# thioredoxin-dependent peroxiredoxin (BP1307) in Bordetella pertussis [Q7VYL2]

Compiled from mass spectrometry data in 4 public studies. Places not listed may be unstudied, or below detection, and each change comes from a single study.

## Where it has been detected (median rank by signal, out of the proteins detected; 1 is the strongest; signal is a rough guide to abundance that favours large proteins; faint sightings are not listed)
• cultured cells | no. 700 of 1500 (3 studies, 660 to 1000)

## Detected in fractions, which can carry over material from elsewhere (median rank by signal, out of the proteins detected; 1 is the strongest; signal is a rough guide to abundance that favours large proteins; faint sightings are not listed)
• cultured cells, culture medium | no. 180 of 710 (1 study)

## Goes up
• Bordetella pertussis Tohama I cultured in Steiner-Scholte medium | iron-depleted vs iron-replete medium, wild type | 2.3× (n=4)

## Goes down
• Bordetella pertussis Tohama I cultured in Steiner-Scholte medium | hfq deletion vs wild type, both in iron-depleted medium | quantified only in WT iron-depleted (n=4)
• Bordetella pertussis Tohama I cultured in Steiner-Scholte medium | iron-depleted vs iron-replete medium, hfq mutant | quantified only in hfq mutant iron-replete (n=4)